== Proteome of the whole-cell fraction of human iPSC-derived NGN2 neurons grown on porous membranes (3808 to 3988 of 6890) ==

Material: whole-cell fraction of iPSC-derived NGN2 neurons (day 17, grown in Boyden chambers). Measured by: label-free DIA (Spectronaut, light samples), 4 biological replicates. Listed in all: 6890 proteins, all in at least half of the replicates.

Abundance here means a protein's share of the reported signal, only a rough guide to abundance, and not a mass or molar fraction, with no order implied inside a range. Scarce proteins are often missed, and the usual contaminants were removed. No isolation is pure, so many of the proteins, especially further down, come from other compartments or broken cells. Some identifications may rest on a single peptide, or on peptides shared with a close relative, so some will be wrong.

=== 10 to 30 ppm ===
ABRACL (Costars family protein ABRACL) [Q9P1F3]; ACTR8 (Actin-related protein 8) [Q9H981]: known location: nucleus and chromosome; ACVR2A (Activin receptor type-2A) [P27037]: known location: cell membrane; ADCY9 (Adenylate cyclase type 9) [O60503]: known location: cell membrane; ADSS1 (Adenylosuccinate synthetase isozyme 1) [Q8N142]: known location: cytoplasm; AHCYL1 (S-adenosylhomocysteine hydrolase-like protein 1) [O43865]: known location: endoplasmic reticulum and cytoplasm; AKAP9 (A-kinase anchor protein 9) [Q99996]: known location: Golgi and cytoplasm; ALG5 (Dolichyl-phosphate beta-glucosyltransferase) [Q9Y673]: known location: endoplasmic reticulum; ALS2 (Alsin) [Q96Q42]; ANAPC1 (Anaphase-promoting complex subunit 1) [Q9H1A4].
ARB2A (Cotranscriptional regulator ARB2A) [Q8WUF8]: known location: nucleus and cytoplasm; ARFGEF2 (Brefeldin A-inhibited guanine nucleotide-exchange protein 2) [Q9Y6D5]: known location: cytoplasm and membrane; ARHGEF40 (Rho guanine nucleotide exchange factor 40) [Q8TER5]: known location: cytoplasm; ARL10 (ADP-ribosylation factor-like protein 10) [Q8N8L6]; ASIC4 (Acid-sensing ion channel 4) [Q96FT7]: known location: cell membrane; ASPSCR1 (Tether containing UBX domain for GLUT4) [Q9BZE9]: known location: endomembrane system and endoplasmic reticulum; ATF7IP (Activating transcription factor 7-interacting protein 1) [Q6VMQ6]: known location: nucleus; ATL2 (Atlastin-2) [Q8NHH9]: known location: endoplasmic reticulum; BABAM1 (BRISC and BRCA1-A complex member 1) [Q9NWV8]: known location: cytoplasm and nucleus; C2CD2L (Phospholipid transfer protein C2CD2L) [O14523]: known location: endoplasmic reticulum and cell membrane.
CCDC43 (Coiled-coil domain-containing protein 43) [Q96MW1]; CD151 (CD151 antigen) [P48509]: known location: cell membrane; CDC34 (Ubiquitin-conjugating enzyme E2 R1) [P49427]: known location: cytoplasm and nucleus; CHD2 (Chromodomain-helicase-DNA-binding protein 2) [O14647]: known location: nucleus; CHERP (Calcium homeostasis endoplasmic reticulum protein) [Q8IWX8]: known location: cytoplasm and perinuclear region; CHKA (Choline kinase alpha) [P35790]: known location: cytoplasm and cytosol; CLCN4 (H(+)/Cl(-) exchange transporter 4) [P51793]: known location: early endosome membrane and late endosome membrane; CNTN5 (Contactin-5) [O94779]: known location: cell membrane; COMMD2 (COMM domain-containing protein 2) [Q86X83]: known location: cytoplasm; COMTD1 (Catechol O-methyltransferase domain-containing protein 1) [Q86VU5]: known location: membrane.
CPS1 (Carbamoyl-phosphate synthase [ammonia], mitochondrial) [P31327]: known location: mitochondrion and nucleus; CROCC (Rootletin) [Q5TZA2]: known location: cytoplasm and cytoskeleton; CSNK1D (Casein kinase I isoform delta) [P48730]: known location: cytoplasm and nucleus; CYBC1 (Cytochrome b-245 chaperone 1) [Q9BQA9]: known location: endoplasmic reticulum; DCAF16 (DDB1- and CUL4-associated factor 16) [Q9NXF7]: known location: nucleus; DDX20 (Probable ATP-dependent RNA helicase DDX20) [Q9UHI6]: known location: cytoplasm and nucleus; DIP2A (Disco-interacting protein 2 homolog A) [Q14689]: known location: cell membrane and mitochondrion; DISP2 (Protein dispatched homolog 2) [A7MBM2]: known location: membrane; DNMT3A (DNA (cytosine-5)-methyltransferase 3A) [Q9Y6K1]: known location: nucleus and chromosome; DSG2 (Desmoglein-2) [Q14126]: known location: cell membrane and cell junction.
DYRK1A (Dual specificity tyrosine-phosphorylation-regulated kinase 1A) [Q13627]: known location: nucleus; EEFSEC (Selenocysteine-specific elongation factor) [P57772]: known location: cytoplasm and nucleus; ERAL1 (GTPase Era, mitochondrial) [O75616]: known location: mitochondrion; ERCC1 (DNA excision repair protein ERCC-1) [P07992]: known location: nucleus and cytoplasm; ERGIC3 (Endoplasmic reticulum-Golgi intermediate compartment protein 3) [Q9Y282]: known location: endoplasmic reticulum and Golgi; EXOSC2 (Exosome complex component RRP4) [Q13868]: known location: cytoplasm and nucleus; FAM91A1 (Protein FAM91A1) [Q658Y4]: known location: Golgi and cytoplasmic vesicle; FANCD2 (Fanconi anemia group D2 protein) [Q9BXW9]: known location: nucleus; FBXO45 (F-box/SPRY domain-containing protein 1) [P0C2W1]: known location: secreted and postsynaptic cell membrane; FIBP (Acidic fibroblast growth factor intracellular-binding protein) [O43427]: known location: nucleus and endomembrane system.
FTH1 (Ferritin heavy chain) [P02794]: known location: cytoplasm and lysosome; FUT8 (Alpha-(1,6)-fucosyltransferase) [Q9BYC5]: known location: Golgi; GABPB2 (GA-binding protein subunit beta-2) [Q8TAK5]: known location: nucleus; GAMT (Guanidinoacetate N-methyltransferase) [Q14353]; GOLGA3 (Golgin subfamily A member 3) [Q08378]: known location: cytoplasm and Golgi; GOLGB1 (Golgin subfamily B member 1) [Q14789]: known location: Golgi; GPKOW (G-patch domain and KOW motifs-containing protein) [Q92917]: known location: nucleus; GRIA4 (Glutamate receptor 4) [P48058]: known location: cell membrane and postsynaptic cell membrane; HEBP1 (Heme-binding protein 1) [Q9NRV9]: known location: cytoplasm; HECW2 (E3 ubiquitin-protein ligase HECW2) [Q9P2P5]: known location: cytoplasm and cytoskeleton.
HMGCL (Hydroxymethylglutaryl-CoA lyase, mitochondrial) [P35914]: known location: mitochondrion and peroxisome; HSF1 (Heat shock factor protein 1) [Q00613]: known location: nucleus and cytoplasm; IFT25 (Intraflagellar transport protein 25 homolog) [Q9Y547]: known location: cell projection and cilium; INTS6 (Integrator complex subunit 6) [Q9UL03]: known location: nucleus and chromosome; JMJD6 (Bifunctional arginine demethylase and lysyl-hydroxylase JMJD6) [Q6NYC1]: known location: nucleus and nucleoplasm; KBTBD2 (Kelch repeat and BTB domain-containing protein 2) [Q8IY47]; KCNB2 (Potassium voltage-gated channel subfamily B member 2) [Q92953]: known location: cell membrane and perikaryon; KIRREL1 (Kin of IRRE-like protein 1) [Q96J84]: known location: cell membrane; KIRREL3 (Kin of IRRE-like protein 3) [Q8IZU9]: known location: cell membrane and secreted; KRIT1 (Krev interaction trapped protein 1) [O00522]: known location: cytoplasm and cytoskeleton.
LDLR (Low-density lipoprotein receptor) [P01130]: known location: cell membrane and membrane; LMBRD2 (G-protein coupled receptor-associated protein LMBRD2) [Q68DH5]: known location: cell membrane; LRFN1 (Leucine-rich repeat and fibronectin type III domain-containing protein 1) [Q9P244]: known location: membrane and synapse; LYRM4 (LYR motif-containing protein 4) [Q9HD34]: known location: mitochondrion and nucleus; MAN2B2 (Epididymis-specific alpha-mannosidase) [Q9Y2E5]: known location: secreted; MAP7 (Ensconsin) [Q14244]: known location: cytoplasm and perinuclear region; MBOAT2 (Membrane-bound glycerophospholipid O-acyltransferase 2) [Q6ZWT7]: known location: endoplasmic reticulum; MDN1 (Midasin) [Q9NU22]: known location: nucleus and nucleolus; MED20 (Mediator of RNA polymerase II transcription subunit 20) [Q9H944]: known location: nucleus; MIEF1 (Mitochondrial dynamics protein MIEF1) [Q9NQG6]: known location: mitochondrion.
MINPP1 (Multiple inositol polyphosphate phosphatase 1) [Q9UNW1]: known location: endoplasmic reticulum and secreted; MLST8 (Target of rapamycin complex subunit LST8) [Q9BVC4]: known location: lysosome and cytoplasm; MOCS3 (Adenylyltransferase and sulfurtransferase MOCS3) [O95396]: known location: cytoplasm and cytosol; MRPL47 (Large ribosomal subunit protein uL29m) [Q9HD33]: known location: mitochondrion; MRPS15 (Small ribosomal subunit protein uS15m) [P82914]: known location: mitochondrion; MRPS35 (Small ribosomal subunit protein mS35) [P82673]: known location: mitochondrion; MRS2 (Magnesium transporter MRS2 homolog, mitochondrial) [Q9HD23]: known location: mitochondrion; MTMR2 (Phosphatidylinositol-3,5-bisphosphate 3-phosphatase MTMR2) [Q13614]: known location: cytoplasm and early endosome membrane; MTMR6 (Phosphatidylinositol-3,5-bisphosphate 3-phosphatase MTMR6) [Q9Y217]: known location: cytoplasm and endoplasmic reticulum; MYL6B (Myosin light chain 6B) [P14649].
NAA10 (N-alpha-acetyltransferase 10) [P41227]: known location: cytoplasm and nucleus; NAAA (N-acylethanolamine-hydrolyzing acid amidase) [Q02083]: known location: lysosome and membrane; NCK2 (Cytoplasmic protein NCK2) [O43639]: known location: cytoplasm and endoplasmic reticulum; NFS1 (Cysteine desulfurase) [Q9Y697]: known location: mitochondrion and cytoplasm; NISCH (Nischarin) [Q9Y2I1]: known location: cell membrane and cytoplasm; NOP53 (Ribosome biogenesis protein NOP53) [Q9NZM5]: known location: nucleus and nucleolus; NRXN1 (Neurexin-1) [Q9ULB1]: known location: presynaptic cell membrane; NSA2 (Ribosome biogenesis protein NSA2 homolog) [O95478]: known location: nucleus and nucleolus; NUBP2 (Cytosolic Fe-S cluster assembly factor NUBP2) [Q9Y5Y2]: known location: nucleus and cytoplasm; OSBPL2 (Oxysterol-binding protein-related protein 2) [Q9H1P3]: known location: cytoplasm and cytosol.
OTX2 (Homeobox protein OTX2) [P32243]: known location: nucleus; PDE2A (cGMP-dependent 3',5'-cyclic phosphodiesterase) [O00408]: known location: cell membrane and mitochondrion; PDZD8 (PDZ domain-containing protein 8) [Q8NEN9]: known location: endoplasmic reticulum; PHACTR1 (Phosphatase and actin regulator 1) [Q9C0D0]: known location: cytoplasm and synapse; PHACTR4 (Phosphatase and actin regulator 4) [Q8IZ21]: known location: cytoplasm and cell projection; PIK3R4 (Phosphoinositide 3-kinase regulatory subunit 4) [Q99570]: known location: late endosome and cytoplasmic vesicle; PITPNB (Phosphatidylinositol transfer protein beta isoform) [P48739]: known location: Golgi and endoplasmic reticulum; PLCB1 (1-phosphatidylinositol 4,5-bisphosphate phosphodiesterase beta-1) [Q9NQ66]: known location: nucleus and cytoplasm; PNPLA6 (Patatin-like phospholipase domain-containing protein 6) [Q8IY17]: known location: endoplasmic reticulum; POGLUT2 (Protein O-glucosyltransferase 2) [Q6UW63]: known location: endoplasmic reticulum.
PPM1E (Protein phosphatase 1E) [Q8WY54]: known location: nucleus and cytoplasm; PPM1F (Protein phosphatase 1F) [P49593]; PPP6R2 (Serine/threonine-protein phosphatase 6 regulatory subunit 2) [O75170]: known location: cytoplasm; PRKCE (Protein kinase C epsilon type) [Q02156]: known location: cytoplasm and cytoskeleton; PRRC2B (Protein PRRC2B) [Q5JSZ5]; PTGFRN (Prostaglandin F2 receptor negative regulator) [Q9P2B2]: known location: endoplasmic reticulum and Golgi; PTPMT1 (Phosphatidylglycerophosphatase and protein-tyrosine phosphatase 1) [Q8WUK0]: known location: mitochondrion; PTPN12 (Tyrosine-protein phosphatase non-receptor type 12) [Q05209]: known location: cytoplasm and cell junction; PTPN5 (Tyrosine-protein phosphatase non-receptor type 5) [P54829]: known location: endoplasmic reticulum; QTRT1 (Queuine tRNA-ribosyltransferase catalytic subunit 1) [Q9BXR0]: known location: cytoplasm and mitochondrion.
RAB33B (Ras-related protein Rab-33B) [Q9H082]: known location: Golgi and preautophagosomal structure membrane; RAB9B (Ras-related protein Rab-9B) [Q9NP90]: known location: cell membrane and cytoplasmic vesicle; RABL2A/RABL2B (Rab-like protein 2A) [Q9UBK7]; RANBP9 (Ran-binding protein 9) [Q96S59]: known location: cytoplasm and nucleus; RAP1GAP2 (Rap1 GTPase-activating protein 2) [Q684P5]: known location: cytoplasm and perinuclear region; RAP2C (Ras-related protein Rap-2c) [Q9Y3L5]: known location: cytoplasm and recycling endosome membrane; RBM7 (RNA-binding protein 7) [Q9Y580]: known location: nucleus and nucleoplasm; REEP3 (Receptor expression-enhancing protein 3) [Q6NUK4]: known location: endoplasmic reticulum; ROBO2 (Roundabout homolog 2) [Q9HCK4]: known location: membrane; RPF2 (Ribosome production factor 2 homolog) [Q9H7B2]: known location: nucleus and nucleolus.
RPL35A (Large ribosomal subunit protein eL33) [P18077]: known location: cytoplasm; RPL36A (Large ribosomal subunit protein eL42) [P83881]: known location: cytoplasm; RPS27 (Small ribosomal subunit protein eS27) [P42677]: known location: cytoplasm and nucleus; RPS6KB1 (Ribosomal protein S6 kinase beta-1) [P23443]: known location: synapse and synaptosome; RRM1 (Ribonucleoside-diphosphate reductase large subunit) [P23921]: known location: cytoplasm; RRM2 (Ribonucleoside-diphosphate reductase subunit M2) [P31350]: known location: cytoplasm and nucleus; SAFB (Scaffold attachment factor B1) [Q15424]: known location: nucleus; SH3KBP1 (SH3 domain-containing kinase-binding protein 1) [Q96B97]: known location: cytoplasm and cytoskeleton; SHANK2 (SH3 and multiple ankyrin repeat domains protein 2) [Q9UPX8]: known location: apical cell membrane and cytoplasm; SIDT2 (SID1 transmembrane family member 2) [Q8NBJ9]: known location: lysosome and cell membrane.
SIPA1L2 (Signal-induced proliferation-associated 1-like protein 2) [Q9P2F8]; SIRT5 (NAD-dependent protein deacylase sirtuin-5, mitochondrial) [Q9NXA8]: known location: mitochondrion and cytoplasm; SLC12A4 (Solute carrier family 12 member 4) [Q9UP95]: known location: cell membrane; SLC25A29 (Mitochondrial basic amino acids transporter) [Q8N8R3]: known location: mitochondrion; SLC35B1 (Solute carrier family 35 member B1) [P78383]: known location: endoplasmic reticulum; SPOCK1 (Testican-1) [Q08629]: known location: secreted and extracellular space; SRPK1 (SRSF protein kinase 1) [Q96SB4]: known location: cytoplasm and nucleus; STARD7 (StAR-related lipid transfer protein 7, mitochondrial) [Q9NQZ5]: known location: mitochondrion; STK24 (Serine/threonine-protein kinase 24) [Q9Y6E0]: known location: cytoplasm and nucleus; STK4 (Serine/threonine-protein kinase 4) [Q13043]: known location: cytoplasm and nucleus.
STXBP3 (Syntaxin-binding protein 3) [O00186]: known location: cytoplasm and cytosol; STXBP5 (Syntaxin-binding protein 5) [Q5T5C0]: known location: cytoplasm and cell membrane; SULT4A1 (Sulfotransferase 4A1) [Q9BR01]: known location: cytoplasm; SYT7 (Synaptotagmin-7) [O43581]: known location: cell membrane and presynaptic cell membrane; TARBP2 (RISC-loading complex subunit TARBP2) [Q15633]: known location: cytoplasm and perinuclear region; TBC1D13 (TBC1 domain family member 13) [Q9NVG8]: known location: membrane and cytoplasm; TBP (TATA-box-binding protein) [P20226]: known location: nucleus; TFIP11 (Tuftelin-interacting protein 11) [Q9UBB9]: known location: cytoplasm and nucleus; TMEM165 (Putative divalent cation/proton antiporter TMEM165) [Q9HC07]: known location: Golgi; TOP3B (DNA topoisomerase 3-beta-1) [O95985].
TOX4 (TOX high mobility group box family member 4) [O94842]: known location: nucleus and chromosome; TRMT11 (tRNA (guanine(10)-N(2))-methyltransferase TRMT11) [Q7Z4G4]: known location: cytoplasm; TTC19 (Tetratricopeptide repeat protein 19, mitochondrial) [Q6DKK2]: known location: mitochondrion; UBE2G1 (Ubiquitin-conjugating enzyme E2 G1) [P62253]; UBE2L6 (Ubiquitin/ISG15-conjugating enzyme E2 L6) [O14933]; UBE3C (Ubiquitin-protein ligase E3C) [Q15386]; UBR7 (Putative E3 ubiquitin-protein ligase UBR7) [Q8N806]; UCHL3 (Ubiquitin carboxyl-terminal hydrolase isozyme L3) [P15374]: known location: cytoplasm; UCK2 (Uridine-cytidine kinase 2) [Q9BZX2]; USP22 (Ubiquitin carboxyl-terminal hydrolase 22) [Q9UPT9]: known location: nucleus and cytoplasm.
USP35 (Ubiquitin carboxyl-terminal hydrolase 35) [Q9P2H5]: known location: cytoplasm and mitochondrion; UXS1 (UDP-glucuronic acid decarboxylase 1) [Q8NBZ7]: known location: Golgi; VPS33B (Vacuolar protein sorting-associated protein 33B) [Q9H267]: known location: late endosome membrane and lysosome; WASHC3 (WASH complex subunit 3) [Q9Y3C0]: known location: early endosome; WASHC4 (WASH complex subunit 4) [Q2M389]: known location: early endosome; WDR7 (WD repeat-containing protein 7) [Q9Y4E6]; WDR81 (WD repeat-containing protein 81) [Q562E7]: known location: early endosome membrane and late endosome membrane; ZBTB17 (Zinc finger and BTB domain-containing protein 17) [Q13105]: known location: nucleus; ZDHHC2 (Palmitoyltransferase ZDHHC2) [Q9UIJ5]: known location: postsynaptic density and postsynaptic recycling endosome membrane; ZDHHC4 (Palmitoyltransferase ZDHHC4) [Q9NPG8]: known location: endoplasmic reticulum and Golgi.
ZNF219 (Zinc finger protein 219) [Q9P2Y4]: known location: nucleus.